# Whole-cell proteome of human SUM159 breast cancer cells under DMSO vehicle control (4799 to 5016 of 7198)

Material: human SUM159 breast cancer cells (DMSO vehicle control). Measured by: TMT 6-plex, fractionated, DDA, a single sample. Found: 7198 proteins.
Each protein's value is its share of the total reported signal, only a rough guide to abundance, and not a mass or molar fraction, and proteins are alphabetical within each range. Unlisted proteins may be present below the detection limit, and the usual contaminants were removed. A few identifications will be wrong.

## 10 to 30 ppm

| Gene | Description |
| --- | --- |
| A0A1B0GVF1 | Uncharacterized protein |
| AAMDC | Mth938 domain-containing protein |
| ABHD6 | Monoacylglycerol lipase ABHD6 |
| ACTR10 | Actin-related protein 10 |
| ADPGK | ADP-dependent glucokinase |
| AGGF1 | Angiogenic factor with G patch and FHA domains 1 |
| AGO1 | Protein argonaute-1 |
| AHR | Aryl hydrocarbon receptor |
| ALS2 | Alsin |
| ANKRD27 | Ankyrin repeat domain-containing protein 27 |
| AP1S1 | AP-1 complex subunit sigma-1A |
| AP2S1 | AP-2 complex subunit sigma |
| ARAF | ARAF protein |
| ARHGAP31 | Rho GTPase-activating protein 31 |
| ASDURF | ASNSD1 upstream open reading frame protein |
| ATAD5 | ATPase family AAA domain-containing protein 5 |
| ATN1 | Atrophin-1 |
| ATP11B | Phospholipid-transporting ATPase IF |
| ATP4A | Potassium-transporting ATPase alpha chain 1 |
| BAP1 | Ubiquitin carboxyl-terminal hydrolase BAP1 |
| BET1 | BET1 homolog |
| CA9 | Carbonic anhydrase 9 |
| CAMLG | Guided entry of tail-anchored proteins factor CAMLG |
| CBS | Cystathionine beta-synthase |
| CCDC174 | Coiled-coil domain-containing protein 174 |
| CCDC7 | Coiled-coil domain-containing protein 7 |
| CCNDBP1 | Cyclin-D1-binding protein 1 |
| CCNK | Cyclin-K |
| CDK11A | Cyclin-dependent kinase 11A |
| CDK8 | Cyclin-dependent kinase 8 |
| CDKN2AIPNL | CDKN2AIP N-terminal-like protein |
| CDR2L | Cerebellar degeneration-related protein 2-like |
| CEP250 | Centrosome-associated protein CEP250 |
| CES1 | Liver carboxylesterase 1 |
| CHSY3 | Chondroitin sulfate synthase 3 |
| CLEC16A | Protein CLEC16A |
| CLYBL | Citramalyl-CoA lyase, mitochondrial |
| CMC1 | COX assembly mitochondrial protein homolog |
| CMTR2 | Cap-specific mRNA (nucleoside-2'-O-)-methyltransferase 2 |
| COASY | Bifunctional coenzyme A synthase |
| COL1A1 | Collagen alpha-1(I) chain |
| COMMD7 | COMM domain-containing protein 7 |
| COP1 | E3 ubiquitin-protein ligase COP1 |
| COQ6 | Ubiquinone biosynthesis monooxygenase COQ6, mitochondrial |
| COX6C | Cytochrome c oxidase subunit 6C |
| CRCP | DNA-directed RNA polymerase III subunit RPC9 |
| CRIP2 | Cysteine-rich protein 2 |
| CTH | Cystathionine gamma-lyase |
| CXXC1 | CXXC-type zinc finger protein 1 |
| CYP20A1 | Cytochrome P450 20A1 |
| DCUN1D4 | DCN1-like protein 4 |
| DNAJC16 | DnaJ homolog subfamily C member 16 |
| DPAGT1 | UDP-N-acetylglucosamine--dolichyl-phosphate N-acetylglucosaminephosphotransferase |
| DSE | Dermatan-sulfate epimerase |
| ECD | Protein ecdysoneless homolog |
| ECHDC3 | Enoyl-CoA hydratase domain-containing protein 3, mitochondrial |
| EDEM3 | ER degradation-enhancing alpha-mannosidase-like protein 3 |
| EMSY | BRCA2-interacting transcriptional repressor EMSY |
| ENSEMBL:ENSBTAP00000018574 | (Bos taurus) 55 kDa protein |
| FAM118B | Protein FAM118B |
| FAM91A1 | Protein FAM91A1 |
| FBXO11 | F-box only protein 11 |
| FKBP14 | Peptidyl-prolyl cis-trans isomerase FKBP14 |
| FPGT | Fucose-1-phosphate guanylyltransferase |
| FRA10AC1 | Protein FRA10AC1 |
| GALNT7 | N-acetylgalactosaminyltransferase 7 |
| GGA3 | ADP-ribosylation factor-binding protein GGA3 |
| GHDC | GH3 domain-containing protein |
| GK | Glycerol kinase |
| GLIPR1 | Glioma pathogenesis-related protein 1 |
| GLRX5 | Glutaredoxin-related protein 5, mitochondrial |
| GNPTAB | N-acetylglucosamine-1-phosphotransferase subunits alpha/beta |
| GON4L | GON-4-like protein |
| GON7 | EKC/KEOPS complex subunit GON7 |
| GSTCD | Glutathione S-transferase C-terminal domain-containing protein |
| GTPBP2 | GTP-binding protein 2 |
| HINT2 | Adenosine 5'-monophosphoramidase HINT2 |
| HSPA13 | Heat shock 70 kDa protein 13 |
| HTRA3 | Serine protease HTRA3 |
| IFT56 | Intraflagellar transport protein 56 |
| IGFBP4 | Insulin-like growth factor-binding protein 4 |
| INPP4A | Inositol polyphosphate-4-phosphatase type I A |
| INPP5F | Phosphatidylinositide phosphatase SAC2 |
| INTS2 | Integrator complex subunit 2 |
| KANK1 | KN motif and ankyrin repeat domain-containing protein 1 |
| KBTBD6 | Kelch repeat and BTB domain-containing protein 6 |
| KCTD3 | BTB/POZ domain-containing protein KCTD3 |
| KHDC4 | KH homology domain-containing protein 4 |
| KIF18A | Kinesin-like protein KIF18A |
| KRIT1 | Krev interaction trapped protein 1 |
| LHFPL2 | LHFPL tetraspan subfamily member 2 protein |
| LIPA | Lysosomal acid lipase/cholesteryl ester hydrolase |
| LPCAT3 | Lysophospholipid acyltransferase 5 |
| LRRC41 | Leucine-rich repeat-containing protein 41 |
| MAP4K3 | Mitogen-activated protein kinase kinase kinase kinase 3 |
| MAPDA | N6-Methyl-AMP deaminase |
| MAZ | Myc-associated zinc finger protein |
| MBD4 | Methyl-CpG-binding domain protein 4 |
| MBLAC2 | Acyl-coenzyme A thioesterase MBLAC2 |
| MCFD2 | Multiple coagulation factor deficiency protein 2 |
| MED31 | Mediator of RNA polymerase II transcription subunit 31 |
| MED6 | Mediator of RNA polymerase II transcription subunit 6 |
| METTL7A | Methyltransferase-like protein 7A |
| MOB3A | MOB kinase activator 3A |
| MPHOSPH8 | M-phase phosphoprotein 8 |
| MTO1 | 5-taurinomethyluridine-[tRNA] synthase subunit MTO1, mitochondrial |
| MVK | Mevalonate kinase |
| MYSM1 | Deubiquitinase MYSM1 |
| NADK | NAD kinase |
| NBEAL2 | Neurobeachin-like protein 2 |
| NCKIPSD | NCK-interacting protein with SH3 domain |
| NCS1 | Neuronal calcium sensor 1 |
| NDUFA2 | NADH dehydrogenase [ubiquinone] 1 alpha subcomplex subunit 2 |
| NDUFB9 | NADH dehydrogenase [ubiquinone] 1 beta subcomplex subunit 9 |
| NECTIN3-AS1 | Uncharacterized protein NECTIN3-AS1 |
| NFKBIB | NF-kappa-B inhibitor beta |
| NGRN | Neugrin |
| NHEJ1 | Non-homologous end-joining factor 1 |
| NIPSNAP3A | Protein NipSnap homolog 3A |
| NIT1 | Deaminated glutathione amidase |
| NKAPD1 | Uncharacterized protein NKAPD1 |
| NRDE2 | Nuclear exosome regulator NRDE2 |
| NT5C | 5'(3')-deoxyribonucleotidase, cytosolic type |
| NUDT12 | NAD-capped RNA hydrolase NUDT12 |
| NXT2 | NTF2-related export protein 2 |
| OPHN1 | Oligophrenin-1 |
| ORC6 | Origin recognition complex subunit 6 |
| OSBPL10 | Oxysterol-binding protein-related protein 10 |
| PAFAH1B3 | Platelet-activating factor acetylhydrolase IB subunit alpha1 |
| PAN3 | PAN2-PAN3 deadenylation complex subunit PAN3 |
| PCBP4 | Poly(rC)-binding protein 4 |
| PCDH7 | Protocadherin-7 |
| PCYT2 | Ethanolamine-phosphate cytidylyltransferase |
| PHACTR4 | Phosphatase and actin regulator 4 |
| PIAS1 | E3 SUMO-protein ligase PIAS1 |
| PIH1D1 | PIH1 domain-containing protein 1 |
| PLEKHA4 | Pleckstrin homology domain-containing family A member 4 |
| PLIN4 | Perilipin-4 |
| PMM1 | Phosphomannomutase 1 |
| POGLUT3 | Protein O-glucosyltransferase 3 |
| PPCS | Phosphopantothenate--cysteine ligase |
| PPFIA2 | Liprin-alpha-2 |
| PPL | Periplakin |
| PRCP | Lysosomal Pro-X carboxypeptidase |
| PRDX4 | Peroxiredoxin-4 |
| PRKCI | Protein kinase C iota type |
| PRKD2 | Serine/threonine-protein kinase D2 |
| PRMT9 | Protein arginine N-methyltransferase 9 |
| PSMC3IP | Homologous-pairing protein 2 homolog |
| PTOV1 | Prostate tumor-overexpressed gene 1 protein |
| RAB24 | Ras-related protein Rab-24 |
| RABGAP1L | Rab GTPase-activating protein 1-like |
| RBSN | Rabenosyn-5 |
| REST | RE1-silencing transcription factor |
| RMC1 | Regulator of MON1-CCZ1 complex |
| RMDN2 | Regulator of microtubule dynamics protein 2 |
| RPLP1 | Large ribosomal subunit protein P1 |
| RPS23 | Small ribosomal subunit protein uS12 |
| RRAGB | Ras-related GTP-binding protein B |
| SELENBP1 | Methanethiol oxidase |
| SEPSECS | O-phosphoseryl-tRNA(Sec) selenium transferase |
| SERINC3 | Serine incorporator 3 |
| SESTD1 | SEC14 domain and spectrin repeat-containing protein 1 |
| SF3B4 | Splicing factor 3B subunit 4 |
| SH3D19 | SH3 domain-containing protein 19 |
| SLC30A7 | Zinc transporter 7 |
| SLC7A6OS | Probable RNA polymerase II nuclear localization protein SLC7A6OS |
| SLC9A1 | Sodium/hydrogen exchanger 1 |
| SMG5 | Nonsense-mediated mRNA decay factor SMG5 |
| SMG7 | Nonsense-mediated mRNA decay factor SMG7 |
| SNIP1 | Smad nuclear-interacting protein 1 |
| SPARC | SPARC |
| SPIRE1 | Protein spire homolog 1 |
| SRC | Proto-oncogene tyrosine-protein kinase Src |
| SSBP2 | Single-stranded DNA-binding protein 2 |
| STEAP1 | STEAP1 protein |
| STK38L | Serine/threonine-protein kinase 38-like |
| SYNM | Synemin |
| SYPL1 | Synaptophysin-like protein 1 |
| SYTL4 | Synaptotagmin-like protein 4 |
| TADA2B | Transcriptional adapter 2-beta |
| TAF1 | Transcription initiation factor TFIID subunit 1 |
| TARBP2 | RISC-loading complex subunit TARBP2 |
| TAX1BP3 | Tax1-binding protein 3 |
| TBC1D2 | TBC1 domain family member 2A |
| TDP2 | Tyrosyl-DNA phosphodiesterase 2 |
| TFDP1 | Transcription factor Dp-1 |
| THAP4 | Peroxynitrite isomerase THAP4 |
| TIMM17B | Mitochondrial import inner membrane translocase subunit Tim17-B |
| TMED5 | Transmembrane emp24 domain-containing protein 5 |
| TMEM131 | Transmembrane protein 131 |
| TMEM131L | Transmembrane protein 131-like |
| TMEM223 | Transmembrane protein 223 |
| TMEM33 | Transmembrane protein 33 |
| TMEM65 | Transmembrane protein 65 |
| TNFAIP3 | Tumor necrosis factor alpha-induced protein 3 |
| TPRN | Taperin |
| TRAPPC10 | Trafficking protein particle complex subunit 10 |
| TSC22D3 | TSC22 domain family protein 3 |
| TSEN2 | tRNA-splicing endonuclease subunit Sen2 |
| TSPAN6 | Tetraspanin-6 |
| TUT1 | Speckle targeted PIP5K1A-regulated poly(A) polymerase |
| TXNDC15 | Thioredoxin domain-containing protein 15 |
| UBE2D3 | Ubiquitin-conjugating enzyme E2 D3 |
| UBE2H | Ubiquitin-conjugating enzyme E2 H |
| USP42 | Ubiquitin carboxyl-terminal hydrolase 42 |
| UXT | Protein UXT |
| VAMP8 | Vesicle-associated membrane protein 8 |
| VPS26C | Vacuolar protein sorting-associated protein 26C |
| VPS39 | Vam6/Vps39-like protein |
| VPS8 | Vacuolar protein sorting-associated protein 8 homolog |
| XPO6 | Exportin-6 |
| XRCC3 | DNA repair protein XRCC3 |
| YIPF1 | Protein YIPF1 |
| ZHX3 | Zinc fingers and homeoboxes protein 3 |
| ZNF280C | Zinc finger protein 280C |
| ZNF292 | Zinc finger protein 292 |
| ZNF644 | Zinc finger protein 644 |